Title: LOC100813308, NmrA domain-containing protein in Glycine max

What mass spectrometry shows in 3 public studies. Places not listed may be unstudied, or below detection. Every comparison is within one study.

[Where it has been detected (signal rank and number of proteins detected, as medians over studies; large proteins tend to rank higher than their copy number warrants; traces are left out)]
• root: #510 of 5500 (1 study)
• leaf: #800 of 4500 (2 studies, 300 to 1300)

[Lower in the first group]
• flooding (2 days) vs non-flooded, in wild type [roots including hypocotyl of 4-day-old soybean seedlings, cultivar Enrei]: 1.6× (n=3)